== Cysteine-rich receptor-like protein kinase 6 (CRK6), Arabidopsis thaliana [Q9C5S9] ==

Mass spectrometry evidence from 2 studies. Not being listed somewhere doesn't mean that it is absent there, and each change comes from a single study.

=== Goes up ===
* leaves of mature rosette of Arabidopsis thaliana | ciaf1-1 mutant vs wild type Col-0 | 1.8x (n=2)
* leaves of 28-day-old Arabidopsis thaliana plants | pNHP1 line vs wild type | 10x (n=3)
* leaves of 28-day-old Arabidopsis thaliana plants | pNHP2 line vs wild type | 10x (n=3)